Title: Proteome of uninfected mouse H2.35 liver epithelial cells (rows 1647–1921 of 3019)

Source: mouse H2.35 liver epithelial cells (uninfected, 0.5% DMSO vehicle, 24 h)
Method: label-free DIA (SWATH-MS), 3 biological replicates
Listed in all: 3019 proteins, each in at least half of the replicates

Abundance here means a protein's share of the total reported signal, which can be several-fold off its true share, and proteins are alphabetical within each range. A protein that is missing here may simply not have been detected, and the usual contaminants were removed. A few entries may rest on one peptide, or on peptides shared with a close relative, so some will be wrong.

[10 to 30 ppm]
2900026A02Rik, RIKEN cDNA 2900026A02 gene [A0A1B0GR85]
Abhd12, Lysophosphatidylserine lipase ABHD12 [Q99LR1]
Abhd16a, Phosphatidylserine lipase ABHD16A [Q9Z1Q2]
Abt1, Activator of basal transcription 1 [Q9QYL7]
Acp6, Lysophosphatidic acid phosphatase type 6 [Q8BP40]
Acy3, N-acyl-aromatic-L-amino acid amidohydrolase (carboxylate-forming) [Q91XE4]
Ada, Adenosine deaminase [P03958]
Adprs, ADP-ribosylhydrolase ARH3 [Q8CG72]
Akap1, A-kinase anchor protein 1, mitochondrial [O08715]
Akr1c13, Aldo-keto reductase family 1 member C13 [Q8VC28]
Ankle2, Ankyrin repeat and LEM domain-containing protein 2 [Q6P1H6]
Apobr, Apolipoprotein B receptor [Q8VBT6]
Arfgef2, Brefeldin A-inhibited guanine nucleotide-exchange protein 2 [A2A5R2]
Arhgap35, Rho GTPase-activating protein 35 [Q91YM2]
Arpp19, cAMP-regulated phosphoprotein 19 [P56212]
Arsa, Arylsulfatase A [P50428]
Ascc3, Activating signal cointegrator 1 complex subunit 3 [E9PZJ8]
Atp6ap2, Renin receptor [Q9CYN9]
Atrx, Transcriptional regulator ATRX [Q61687]
Avil, Advillin [O88398]
Babam1, BRISC and BRCA1-A complex member 1 [Q3UI43]
Baiap2l1, BAR/IMD domain-containing adapter protein 2-like 1 [Q9DBJ3]
Bckdhb, 2-oxoisovalerate dehydrogenase subunit beta, mitochondrial [Q6P3A8]
Bet1, BET1 homolog [O35623]
Bloc1s4, Biogenesis of lysosome-related organelles complex 1 subunit 4 [Q8VED2]
Bod1l, Biorientation of chromosomes in cell division protein 1-like 1 [E9Q6J5]
Cand2, Cullin-associated NEDD8-dissociated protein 2 [Q6ZQ73]
Cav2, Caveolin-2 [Q9WVC3]
Ccdc25, Coiled-coil domain-containing protein 25 [Q78PG9]
Ccnt1, Cyclin-T1 [Q9QWV9]
Ces2g, Carboxylic ester hydrolase [E9PV38]
Chac2, Putative glutathione-specific gamma-glutamylcyclotransferase 2 [Q9CQG1]
Chchd4, Mitochondrial intermembrane space import and assembly protein 40 [Q8VEA4]
Chmp2a, Charged multivesicular body protein 2a [Q9DB34]
Cisd2, CDGSH iron-sulfur domain-containing protein 2 [Q9CQB5]
Cks2, Cyclin-dependent kinases regulatory subunit 2 [P56390]
Cmbl, Carboxymethylenebutenolidase homolog [Q8R1G2]
Cmc1, COX assembly mitochondrial protein homolog [Q9CPZ8]
Cnot10, CCR4-NOT transcription complex subunit 10 [Q8BH15]
Cnpy3, Protein canopy homolog 3 [Q9DAU1]
Coa6, Cytochrome c oxidase assembly factor 6 homolog [Q8BGD8]
Col6a1, Collagen alpha-1(VI) chain [Q04857]
Commd2, COMM domain-containing protein 2 [Q8BXC6]
Commd3, COMM domain-containing protein 3 [Q63829]
Cox7a2, Cytochrome c oxidase subunit 7A2, mitochondrial [P48771]
Cpped1, Serine/threonine-protein phosphatase CPPED1 [Q8BFS6]
Cttnbp2nl, CTTNBP2 N-terminal-like protein [Q99LJ0]
Dcaf8, DDB1- and CUL4-associated factor 8 [Q8N7N5]
Dcun1d2, DCN1-like protein [A0A0N4SW71]
Ddx20, Probable ATP-dependent RNA helicase DDX20 [Q9JJY4]
Ddx51, ATP-dependent RNA helicase DDX51 [Q6P9R1]
Ddx56, Probable ATP-dependent RNA helicase DDX56 [Q9D0R4]
Dhtkd1, 2-oxoadipate dehydrogenase complex component E1 [A2ATU0]
Dhx38, RNA helicase [Q80X98]
Dido1, Death-inducer obliterator 1 [Q8C9B9]
Dmap1, DNA methyltransferase 1-associated protein 1 [Q9JI44]
Dpp9, Dipeptidyl peptidase 9 [Q8BVG4]
Dtd2, D-aminoacyl-tRNA deacylase 2 [Q8BHA3]
Echdc1, Ethylmalonyl-CoA decarboxylase [Q9D9V3]
Egfr, Epidermal growth factor receptor [Q01279]
Eif2b1, Translation initiation factor eIF2B subunit alpha [Q99LC8]
Elp4, Elongator complex protein 4 [Q9ER73]
Emc3, ER membrane protein complex subunit 3 [Q99KI3]
Emc6, ER membrane protein complex subunit 6 [Q9CQW0]
Emg1, Ribosomal RNA small subunit methyltransferase NEP1 [O35130]
Enpp4, Bis(5'-adenosyl)-triphosphatase enpp4 [Q8BTJ4]
Ep300, Histone acetyltransferase p300 [B2RWS6]
Eral1, GTPase Era, mitochondrial [Q9CZU4]
Esf1, ESF1 homolog [Q3V1V3]
Exoc2, Exocyst complex component 2 [Q9D4H1]
Exosc5, Exosome complex component RRP46 [Q9CRA8]
Fadd, FAS-associated death domain protein [Q61160]
Fah, Fumarylacetoacetase [P35505]
Fam114a1, Protein Noxp20 [Q9D281]
Farp1, FERM, ARHGEF and pleckstrin domain-containing protein 1 [F8VPU2]
Fbln2, Fibulin-2 [P37889]
Fis1, Mitochondrial fission 1 protein [Q9CQ92]
Foxk1, Forkhead box protein K1 [P42128]
Fscn1, Fascin [Q61553]
Gale, UDP-glucose 4-epimerase [Q8R059]
Galm, Galactose mutarotase [Q8K157]
Gdpd1, Lysophospholipase D GDPD1 [Q9CRY7]
Gmpr2, GMP reductase 2 [Q99L27]
Golga1, Golgin subfamily A member 1 [Q9CW79]
Golph3, Golgi phosphoprotein 3 [Q9CRA5]
Golt1b, Vesicle transport protein GOT1B [Q9CR60]
Gosr1, Golgi SNAP receptor complex member 1 [O88630]
Gstt3, Glutathione S-transferase theta-3 [Q99L20]
Gtf2e2, General transcription factor IIE subunit 2 [Q9D902]
Gtf3c3, General transcription factor IIIC, polypeptide 3 [Q3TMP1]
Gtf3c5, General transcription factor 3C polypeptide 5 [Q8R2T8]
Gtse1, G2 and S phase-expressed protein 1 [Q8R080]
Herc4, Probable E3 ubiquitin-protein ligase HERC4 [Q6PAV2]
Hmces, Abasic site processing protein HMCES [Q8R1M0]
Hnrnpl, Heterogeneous nuclear ribonucleoprotein L [G5E924]
Hook3, Protein Hook homolog 3 [Q8BUK6]
Hpf1, Histone PARylation factor 1 [Q8CFE2]
Hspg2, Basement membrane-specific heparan sulfate proteoglycan core protein [Q05793]
Ifi204, Interferon-activable protein 204 [P0DOV2]
Ifi30, Gamma-interferon-inducible lysosomal thiol reductase [Q9ESY9]
Igf2bp2, Insulin-like growth factor 2 mRNA-binding protein 2 [Q5SF07]
Igf2bp3, Insulin-like growth factor 2 mRNA-binding protein 3 [Q9CPN8]
Immt, MICOS complex subunit Mic60 [Q8CAQ8]
Impa2, Inositol monophosphatase 2 [Q91UZ5]
Ints12, Integrator complex subunit 12 [Q9D168]
Ints4, Integrator complex subunit 4 [Q8CIM8]
Ints5, Integrator complex subunit 5 [Q8CHT3]
Ipo11, Importin-11 [Q8K2V6]
Iqgap3, IQ motif-containing GTPase-activating protein 3 [F8VQ29]
Irf2bp1, Interferon regulatory factor 2-binding protein 1 [Q8R3Y8]
Irf2bpl, Probable E3 ubiquitin-protein ligase IRF2BPL [Q8K3X4]
Isg15, Ubiquitin-like protein ISG15 [Q64339]
Isoc2a, Isochorismatase domain-containing protein 2A [P85094]
Kat7, Histone acetyltransferase KAT7 [Q5SVQ0]
Kdsr, 3-ketodihydrosphingosine reductase [Q6GV12]
Kirrel1, Kin of IRRE-like protein 1 [Q80W68]
Kntc1, Kinetochore-associated protein 1 [Q8C3Y4]
Kras, GTPase KRas [P32883]
L2hgdh, L-2-hydroxyglutarate dehydrogenase, mitochondrial [Q91YP0]
Lamtor1, Ragulator complex protein LAMTOR1 [Q9CQ22]
Lamtor2, Ragulator complex protein LAMTOR2 [Q9JHS3]
Lgmn, Legumain [O89017]
Lhpp, Phospholysine phosphohistidine inorganic pyrophosphate phosphatase [Q9D7I5]
Lig1, DNA ligase 1 [P37913]
Limd1, LIM domain-containing protein 1 [Q9QXD8]
Lpcat3, Lysophospholipid acyltransferase 5 [Q91V01]
Lsm14a, Protein LSM14 homolog A [Q8K2F8]
Lxn, Latexin [P70202]
Mak16, Protein MAK16 homolog [Q8BGS0]
Map3k4, Mitogen-activated protein kinase kinase kinase 4 [O08648]
Mapk14, Mitogen-activated protein kinase 14 [P47811]
Mbd2, Methyl-CpG-binding domain protein 2 [Q9Z2E1]
Mccc2, Methylcrotonoyl-CoA carboxylase beta chain, mitochondrial [Q3ULD5]
Mcmbp, Mini-chromosome maintenance complex-binding protein [Q8R3C0]
Mcts1, Malignant T-cell-amplified sequence 1 [Q9DB27]
Mesd, LRP chaperone MESD [Q9ERE7]
Mgst3, Glutathione S-transferase 3, mitochondrial [Q9CPU4]
Micu1, Calcium uptake protein 1, mitochondrial [Q8VCX5]
Morc2a, ATPase MORC2A [Q69ZX6]
Mpc2, Mitochondrial pyruvate carrier 2 [Q9D023]
Mphosph8, M-phase phosphoprotein 8 [Q3TYA6]
Mpi, Mannose-6-phosphate isomerase [Q924M7]
Mre11, Double-strand break repair protein MRE11 [Q61216]
Mrfap1, MORF4 family-associated protein 1 [Q9CQL7]
Mrpl10, Large ribosomal subunit protein uL10m [Q3TBW2]
Mrpl33, Large ribosomal subunit protein bL33m [Q9CQP0]
Mrpl49, Large ribosomal subunit protein mL49 [Q9CQ40]
Mrpl57, Large ribosomal subunit protein mL63 [Q9CQF8]
Mtnd4, NADH-ubiquinone oxidoreductase chain 4 [P03911]
Mtor, Serine/threonine-protein kinase mTOR [Q9JLN9]
Naa35, N-alpha-acetyltransferase 35, NatC auxiliary subunit [Q6PHQ8]
Naglu, Alpha-N-acetylglucosaminidase [O88325]
Ncapg2, Condensin-2 complex subunit G2 [Q6DFV1]
Ncbp3, Nuclear cap-binding protein subunit 3 [Q8BZR9]
Necap1, Adaptin ear-binding coat-associated protein 1 [Q9CR95]
Nek7, Serine/threonine-protein kinase Nek7 [Q9ES74]
Nek9, Serine/threonine-protein kinase Nek9 [Q8K1R7]
Ngdn, Neuroguidin [Q9DB96]
Niban1, Protein Niban 1 [Q3UW53]
Nmi, N-myc-interactor [O35309]
Noc4l, Nucleolar complex protein 4 homolog [Q8BHY2]
Nol11, Nucleolar protein 11 [Q8BJW5]
Nt5c3a, Cytosolic 5'-nucleotidase 3A [Q9D020]
Nudt19, Acyl-coenzyme A diphosphatase NUDT19 [P11930]
Nup188, Nucleoporin NUP188 [Q6ZQH8]
Nup37, Nucleoporin Nup37 [Q9CWU9]
Osbpl2, Oxysterol-binding protein-related protein 2 [Q8BX94]
Ostc, Oligosaccharyltransferase complex subunit OSTC [Q78XF5]
Oxa1l, Mitochondrial inner membrane protein OXA1L [Q8BGA9]
Pacsin3, Protein kinase C and casein kinase II substrate protein 3 [Q99JB8]
Palld, Palladin [Q9ET54]
Pals2, Protein PALS2 [Q9JLB0]
Pard6b, Partitioning defective 6 homolog beta [Q9JK83]
Pcyt1a, Choline-phosphate cytidylyltransferase A [P49586]
Pdcd4, Programmed cell death protein 4 [Q61823]
Pdcl, Phosducin-like protein [Q9DBX2]
Pde12, 2',5'-phosphodiesterase 12 [Q3TIU4]
Pdk3, [Pyruvate dehydrogenase (acetyl-transferring)] kinase isozyme 3, mitochondrial [Q922H2]
Pdlim7, PDZ and LIM domain protein 7 [Q3TJD7]
Pelo, Protein pelota homolog [Q80X73]
Pip4p2, Type 2 phosphatidylinositol 4,5-bisphosphate 4-phosphatase [Q9CZX7]
Pola2, DNA polymerase alpha subunit B [P33611]
Polb, DNA polymerase beta [Q8K409]
Pole, DNA polymerase epsilon catalytic subunit A [Q9WVF7]
Polr1g, DNA-directed RNA polymerase I subunit RPA34 [Q76KJ5]
Polr2l, DNA-directed RNA polymerases I, II, and III subunit RPABC5 [P62876]
Pom121, Nuclear envelope pore membrane protein POM 121 [Q8K3Z9]
Ppif, Peptidyl-prolyl cis-trans isomerase F, mitochondrial [Q99KR7]
Ppig, Peptidyl-prolyl cis-trans isomerase G [A2AR02]
Ppil3, Peptidyl-prolyl cis-trans isomerase-like 3 [Q9D6L8]
Ppl, Periplakin [G5E898]
Ppm1f, Protein phosphatase 1F [Q8CGA0]
Ppp1r13l, RelA-associated inhibitor [Q5I1X5]
Ppp2cb, Serine/threonine-protein phosphatase 2A catalytic subunit beta isoform [P62715]
Ppp2r5a, Serine/threonine-protein phosphatase 2A 56 kDa regulatory subunit alpha isoform [Q6PD03]
Ppp4c, Serine/threonine-protein phosphatase 4 catalytic subunit [P97470]
Prkaca, cAMP-dependent protein kinase catalytic subunit alpha [P05132]
Prorsd1, Prolyl-tRNA synthetase associated domain-containing protein 1 [Q9D820]
Prp4k, Serine/threonine-protein kinase PRP4 homolog [Q61136]
Prrc2a, Protein PRRC2A [Q7TSC1]
Psme3, Proteasome activator complex subunit 3 [P61290]
Ptpa, Serine/threonine-protein phosphatase 2A activator [P58389]
Ptrh1, Probable peptidyl-tRNA hydrolase [Q8BW00]
Pum1, Pumilio homolog 1 [Q80U78]
Pvr, Poliovirus receptor [Q8K094]
Qsox2, Sulfhydryl oxidase 2 [Q3TMX7]
Qtrt1, Queuine tRNA-ribosyltransferase catalytic subunit 1 [Q9JMA2]
Rab5c, Ras-related protein Rab-5C [P35278]
Rbms2, RNA-binding motif, single-stranded-interacting protein 2 [Q8VC70]
Reep6, Receptor expression-enhancing protein 6 [Q9JM62]
Rell1, RELT-like protein 1 [Q8K2J7]
Rgs10, Regulator of G-protein signaling 10 [Q9CQE5]
Rimoc1, RAB7A-interacting MON1-CCZ1 complex subunit 1 [Q8BR90]
Rnf126, E3 ubiquitin-protein ligase RNF126 [Q91YL2]
Rnmt, mRNA cap guanine-N(7) methyltransferase [Q9D0L8]
Romo1, Reactive oxygen species modulator 1 [P60603]
Rpl7l1, Large ribosomal subunit protein uL30-like 1 [Q9D8M4]
Rpp25l, Ribonuclease P protein subunit p25-like protein [Q99JH1]
Rras, Ras-related protein R-Ras [P10833]
Rufy1, RUN and FYVE domain-containing protein 1 [Q8BIJ7]
Saal1, Protein SAAL1 [Q9D2C2]
Sap30bp, SAP30-binding protein [Q02614]
Sccpdh, Saccharopine dehydrogenase-like oxidoreductase [Q8R127]
Sec23ip, SEC23-interacting protein [G3X928]
Seh1l, Nucleoporin SEH1 [Q8R2U0]
Sfswap, Splicing factor, suppressor of white-apricot homolog [Q3USH5]
Sh3bp4, SH3 domain-binding protein 4 [Q921I6]
Slc35b2, Adenosine 3'-phospho 5'-phosphosulfate transporter 1 [Q91ZN5]
Slirp, SRA stem-loop-interacting RNA-binding protein, mitochondrial [Q9D8T7]
Sltm, SAFB-like transcription modulator [Q8CH25]
Smarcad1, SWI/SNF-related matrix-associated actin-dependent regulator of chromatin subfamily A containing DEAD/H box 1 [Q04692]
Smpd2, Sphingomyelin phosphodiesterase 2 [O70572]
Snrnp27, U4/U6.U5 small nuclear ribonucleoprotein 27 kDa protein [Q8K194]
Snrpa, U1 small nuclear ribonucleoprotein A [Q62189]
Snrpe, Small nuclear ribonucleoprotein E [P62305]
Ssbp1, Single-stranded DNA-binding protein [Q8R2K3]
Ssu72, RNA polymerase II subunit A C-terminal domain phosphatase SSU72 [Q9CY97]
Stambp, STAM-binding protein [Q9CQ26]
Stk10, Serine/threonine-protein kinase 10 [O55098]
Stom, Stomatin [P54116]
Strbp, Spermatid perinuclear RNA-binding protein [Q91WM1]
Stx8, Syntaxin-8 [O88983]
Sugp1, SURP and G-patch domain-containing protein 1 [Q8CH02]
Tab1, TGF-beta-activated kinase 1 and MAP3K7-binding protein 1 [Q8CF89]
Tars3, Threonine--tRNA ligase 2, cytoplasmic [Q8BLY2]
Tbl1x, F-box-like/WD repeat-containing protein TBL1X [Q9QXE7]
Tbl2, Transducin beta-like protein 2 [Q9R099]
Tex264, Testis-expressed protein 264 homolog [E9Q137]
Tigar, Fructose-2,6-bisphosphatase TIGAR [Q8BZA9]
Timm10, Mitochondrial import inner membrane translocase subunit Tim10 [P62073]
Tjap1, Tight junction-associated protein 1 [Q9DCD5]
Tnrc6b, Trinucleotide repeat-containing gene 6B protein [Q8BKI2]
Tor1b, Torsin-1B [Q9ER41]
Tor3a, Torsin-3A [Q9ER38]
Trmt10c, tRNA methyltransferase 10 homolog C [Q3UFY8]
Trmt112, Multifunctional methyltransferase subunit TRM112-like protein [Q9DCG9]
Tubb2b, Tubulin beta-2B chain [Q9CWF2]
Tubgcp3, Gamma-tubulin complex component 3 [P58854]
Ube3c, Ubiquitin-protein ligase E3C [Q80U95]
Ubfd1, Ubiquitin domain-containing protein UBFD1 [Q78JW9]
Ubr2, E3 ubiquitin-protein ligase UBR2 [Q6WKZ8]
Vac14, Protein VAC14 homolog [Q80WQ2]
Vps26b, Vacuolar protein sorting-associated protein 26B [Q8C0E2]
Vps28, Vacuolar protein sorting-associated protein 28 homolog [Q9D1C8]
Vps45, Vacuolar protein sorting-associated protein 45 [P97390]
Vps50, Syndetin [Q8CI71]
Washc4, WASH complex subunit 4 [Q3UMB9]
Wdr33, pre-mRNA 3' end processing protein WDR33 [Q8K4P0]
Wdr46, WD repeat-containing protein 46 [Q9Z0H1]
Wdr5, WD repeat-containing protein 5 [P61965]
Wdr55, WD repeat-containing protein 55 [Q9CX97]
Wdr75, WD repeat-containing protein 75 [Q3U821]
Xab2, Pre-mRNA-splicing factor SYF1 [Q9DCD2]
Znf593, Zinc finger protein 593 [Q9DB42]
Zw10, Centromere/kinetochore protein zw10 homolog [O54692]